Cer 18:0;O2/22:0

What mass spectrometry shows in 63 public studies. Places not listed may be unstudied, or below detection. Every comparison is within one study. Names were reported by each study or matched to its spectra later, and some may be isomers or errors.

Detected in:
  liver (Mus musculus): 10 studies
  blood plasma (Homo sapiens): 9 studies
  blood plasma (Mus musculus): 7 studies
  MIA PaCa-2 cells (Homo sapiens): 2 studies
  blood serum (Mus musculus): 2 studies
  bone marrow-derived macrophages (Mus musculus): 2 studies
  cerebellum (Mus musculus): 2 studies
  medulla (Mus musculus): 2 studies
  midbrain (Mus musculus): 2 studies
  pons (Mus musculus): 2 studies
  thalamus (Mus musculus): 2 studies
  liver tumor (Mus musculus): 2 studies
  lung (Mus musculus): 2 studies
  17CM98 cells (Canis lupus familiaris): 1 study
  Abram cells (Canis lupus familiaris): 1 study
  Angus cells (Canis lupus familiaris): 1 study
  CMT12 cells (Canis lupus familiaris): 1 study
  CMT27 cells (Canis lupus familiaris): 1 study
  CTAC cells (Canis lupus familiaris): 1 study
  D17 cells (Canis lupus familiaris): 1 study
  Gracie cells (Canis lupus familiaris): 1 study
  HMPOS cells (Canis lupus familiaris): 1 study
  OS24 cells (Canis lupus familiaris): 1 study
  Tyler1 cells (Canis lupus familiaris): 1 study
  skeletal muscle (Danio rerio): 1 study
  dried blood spots (Homo sapiens): 1 study
  blood serum (Homo sapiens): 1 study
  Huh7 cells (Homo sapiens): 1 study
  liver (Homo sapiens): 1 study
  urine (Homo sapiens): 1 study
  subcutaneous adipose tissue (Homo sapiens): 1 study
  visceral adipose tissue (Homo sapiens): 1 study
  esophagus (Homo sapiens): 1 study
  Jurkat cells (Homo sapiens): 1 study
  activated T cell blasts (Homo sapiens): 1 study
  bone (Homo sapiens): 1 study
  brain organoids (Homo sapiens): 1 study
  aortic valve (Homo sapiens): 1 study
  U2OS cells (Homo sapiens): 1 study
  MCF-7 cells (Homo sapiens): 1 study
  T-47D cells (Homo sapiens): 1 study
  feces (Homo sapiens): 1 study
  T3M4 cells (Homo sapiens): 1 study
  blood (Homo sapiens): 1 study
  HT-1080 cells (Homo sapiens): 1 study
  A549 cells (Homo sapiens): 1 study
  brain (Mesocricetus auratus): 1 study
  brown adipose tissue (Mus musculus): 1 study
  feces (Mus musculus): 1 study
  kidney (Mus musculus): 1 study
  heart (Mus musculus): 1 study
  RAW264.7 cells (Mus musculus): 1 study
  cerebral cortex (Mus musculus): 1 study
  hippocampus (Mus musculus): 1 study
  hypothalamus (Mus musculus): 1 study
  olfactory bulb (Mus musculus): 1 study
  basal ganglia (Mus musculus): 1 study
  ear skin (Mus musculus): 1 study
  blood serum (Mus musculus with Toxoplasma gondii): 1 study
  lung (Mus musculus with Mycobacterium tuberculosis): 1 study
  inguinal adipose tissue (Mus musculus): 1 study
  perigonadal adipose tissue (Mus musculus): 1 study
  retina (Mus musculus): 1 study
  choroid/RPE (Mus musculus): 1 study
  paw skin (Mus musculus): 1 study
  heart ventricle (Mus musculus): 1 study
  CD8+ T cells (Mus musculus): 1 study
  blood serum (Rattus norvegicus): 1 study
  blood plasma (Rattus norvegicus): 1 study
  kidney (Rattus norvegicus): 1 study
  lung (Rattus norvegicus): 1 study
  liver (Rattus norvegicus): 1 study

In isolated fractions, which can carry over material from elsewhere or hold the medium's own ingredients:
  SH-SY5Y cells, endolysosomes (Homo sapiens): 1 study
  RAW264.7 cells, dense microsomes (Mus musculus): 1 study
  RAW264.7 cells, mitochondria (Mus musculus): 1 study
  RAW264.7 cells, nucleus (Mus musculus): 1 study
  RAW264.7 cells, plasma membrane (Mus musculus): 1 study
  kidney cortex, mitochondria (Rattus norvegicus): 1 study

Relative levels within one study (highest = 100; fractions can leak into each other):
  Mus musculus: hypothalamus 100, thalamus 75, midbrain 67, pons 62, down to hippocampus 33

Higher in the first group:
  calcific vs mildly diseased section [tricuspid aortic valve tissue from female patients with fibro-calcific aortic valve disease]: 3× (n=6)
  calcific vs mildly diseased section [tricuspid aortic valve tissue from male patients with fibro-calcific aortic valve disease]: 1.7× (n=8)
  LCT-MCT ketogenic diet vs control diet [plasma of mice bearing A375 human melanoma xenografts]: 1.6× (n=10)
  LCT-MCT ketogenic diet vs control diet [plasma of mice bearing WM3000 human melanoma xenografts]: 1.5× (n=12)
  lauric acid-rich diet vs normal chow, both with vehicle [plasma of female mice with experimental autoimmune encephalomyelitis]: 1.7× (n=9)
  trans-unsaturated vs cis-unsaturated high-fat diet, no myriocin [plasma of Ldlr-/- mice fed a 60% high-fat diet for 16 weeks]: 1.6× (n=5)
  high-fat diet vs chow diet, both with plain water [serum of adult male C57BL/6 mice]: 1.8× (n=11)
  TLR3 ligand (48 h) vs untreated [bone marrow-derived macrophages from male C57BL/6J mice]: 2.1× (n=4)
  TLR4 ligand (48 h) vs untreated [bone marrow-derived macrophages from male C57BL/6J mice]: 2.6× (n=4)
  TLR7 ligand (48 h) vs untreated [bone marrow-derived macrophages from male C57BL/6J mice]: 1.9× (n=4)
  TLR9 ligand (48 h) vs untreated [bone marrow-derived macrophages from male C57BL/6J mice]: 2.7× (n=4); this study has 2 more such comparisons
  TLR3 ligand (24 h) vs untreated [bone marrow-derived macrophages differentiated in culture from C57BL/6J mice]: 2.4× (n=4)
  TLR4 ligand (24 h) vs untreated [bone marrow-derived macrophages differentiated in culture from C57BL/6J mice]: 1.9× (n=4)
  TLR9 ligand (24 h) vs untreated [bone marrow-derived macrophages differentiated in culture from C57BL/6J mice]: 1.6× (n=4)
  TLR2 ligand (48 h) vs untreated [bone marrow-derived macrophages differentiated in culture from C57BL/6J mice]: 2.5× (n=4); this study has 4 more such comparisons
  TLR2 ligand (48 h) vs untreated [bone marrow-derived macrophages from C57BL/6J mice]: 2× (n=4)
  TLR3 ligand (48 h) vs untreated [bone marrow-derived macrophages from C57BL/6J mice]: 2.6× (n=4)
  TLR4 ligand (48 h) vs untreated [bone marrow-derived macrophages from C57BL/6J mice]: 2.8× (n=4)
  TLR7 ligand (48 h) vs untreated [bone marrow-derived macrophages from C57BL/6J mice]: 2.3× (n=4); this study has 2 more such comparisons
  interferon-beta vs untreated [bone marrow-derived macrophages from C57BL/6J mice, wild-type]: 1.8× (n=4)
  TLR3 ligand vs untreated [bone marrow-derived macrophages from C57BL/6J mice, wild-type]: 2.7× (n=4)
  TLR4 ligand vs untreated [bone marrow-derived macrophages from C57BL/6J mice, wild-type]: 3.5× (n=4)
  TLR4 ligand plus interferon-gamma vs untreated [bone marrow-derived macrophages from C57BL/6J mice, wild-type]: 3.9× (n=4); this study has 2 more such comparisons
  LPS plus IFNγ vs untreated [bone marrow-derived macrophages from mice]: 2.1× (n=4)
  PTEN and TP53 knockout vs wild type, both 4 months old [human iPSC-derived brain organoids]: 1.8× (n=5)
  high fat diet vs low fat diet, both with vehicle [liver of adult male C57BL/6J mice]: 1.6× (n=10)
  giredestrant (1 nM, 7 days) vs DMSO [human MCF-7 breast cancer cells]: 2.3× (n=4)
  palbociclib (200 nM, 7 days) vs DMSO [human MCF-7 breast cancer cells]: 1.6× (n=4)
  giredestrant plus palbociclib (7 days) vs DMSO [human MCF-7 breast cancer cells]: 2.6× (n=4)
  high cholesterol/high fat diet vs normal diet, both Ldlr knockout [thioglycollate-elicited peritoneal macrophages of male mice]: 1.7× (n=9)
  Ldlr knockout vs wild type, both on high cholesterol/high fat diet [thioglycollate-elicited peritoneal macrophages of male mice]: 2.3× (n=9)

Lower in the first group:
  myriocin vs no myriocin, both on cis-unsaturated high-fat diet [plasma of Ldlr-/- mice fed a 60% high-fat diet for 16 weeks]: 6× (n=5)
  myriocin vs no myriocin, both on trans-unsaturated high-fat diet [plasma of Ldlr-/- mice fed a 60% high-fat diet for 16 weeks]: 6.1× (n=5)
  myriocin vs no myriocin, both on cis unsaturated fat high-fat diet [blood plasma of Ldlr-/- mice fed a high-fat diet]: 3.7× (n=9)
  myriocin vs no myriocin, both on trans unsaturated fat high-fat diet [blood plasma of Ldlr-/- mice fed a high-fat diet]: 4.5× (n=10)
  Toxoplasma gondii infection (7 weeks) vs uninfected [serum of adult male C57BL/6 mice 7 weeks after infection or mock infection]: 1.7× (n=9)
  phosphoethanolamine (1 day) vs control medium [activated OT-I CD8+ T cells from mice expanded in culture]: 2.2× (n=5)
  phosphoethanolamine (3 days) vs control medium [activated OT-I CD8+ T cells from mice expanded in culture]: 1.7× (n=5)
  phosphoethanolamine (5 days) vs control medium [activated OT-I CD8+ T cells from mice expanded in culture]: 2.1× (n=5)
  Spade vs wild type at 4 weeks [ear skin of mice at 4 weeks of age]: 1.6× (n=3)
  Spade vs wild type at 8 weeks [ear skin of mice at 8 weeks of age]: 2.8× (n=4)
  Spade vs wild type at 10 weeks [ear skin of mice at 10 weeks of age]: 1.9× (n=3)
  esophageal adenocarcinoma vs healthy normal esophagus [esophageal biopsy tissue from patients]: 4.9× (n=10)